== X-ray repair cross complementing 6 (XRCC6) in Chlorocebus sabaeus [A0A0D9R0F3] ==

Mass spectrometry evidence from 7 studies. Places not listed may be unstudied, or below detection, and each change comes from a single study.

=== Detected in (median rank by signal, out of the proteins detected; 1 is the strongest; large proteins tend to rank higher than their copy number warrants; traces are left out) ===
- Vero E6 cells (Chlorocebus sabaeus with Severe acute respiratory syndrome coronavirus 2): no. 100 of 2900 (6 studies, 76 to 490)
- Vero E6 cells: no. 170 of 5100 (2 studies, 110 to 220)
- COS-7 cells: no. 250 of 7900 (1 study)